**4CLL4, 4-coumarate--CoA ligase-like 4, Oryza sativa**

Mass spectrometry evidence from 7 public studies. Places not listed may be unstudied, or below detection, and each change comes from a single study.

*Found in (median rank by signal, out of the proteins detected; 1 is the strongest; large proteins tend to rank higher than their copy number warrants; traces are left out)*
- leaf (Oryza sativa with Magnaporthe oryzae)  rank 390 of 2300 (1 study)
- leaf  rank 980 of 6200 (5 studies, 510 to 2100)
- seedling  rank 2200 of 4200 (1 study)
- shoot (Oryza sativa with Rhizoctonia solani)  rank 2300 of 4300 (1 study)
- shoot  rank 2400 of 4300 (1 study)
- seed  rank 3500 of 6000 (1 study)

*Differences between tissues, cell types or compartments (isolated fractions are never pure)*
- Oryza sativa | seed vs leaf | 4.7-fold lower (n=3)